## Rattus norvegicus Zbtb10, Zinc finger and BTB domain containing 10 [A0A0G2K3H8]

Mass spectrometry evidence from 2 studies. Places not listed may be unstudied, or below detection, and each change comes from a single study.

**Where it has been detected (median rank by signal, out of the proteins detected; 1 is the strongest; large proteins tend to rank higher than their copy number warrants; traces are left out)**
* INS-1E cells; no. 3900 of 10000 (1 study)
* heart primordium; no. 4100 of 7200 (1 study)

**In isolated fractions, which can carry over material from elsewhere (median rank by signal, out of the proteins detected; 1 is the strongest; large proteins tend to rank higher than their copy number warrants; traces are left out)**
* INS-1E cells, nucleus; no. 1300 of 9300 (1 study)

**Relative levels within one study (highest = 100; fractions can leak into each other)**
* fractions of INS-1E cells: nucleus 100, membranes 17, whole 14, cytoplasm 5

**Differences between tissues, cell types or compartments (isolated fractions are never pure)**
* cytoplasm vs total lysate — Rattus norvegicus INS-1E cells — 4.2x lower (n=3)
* nucleus vs total lysate — Rattus norvegicus INS-1E cells — 6.3x higher (n=3)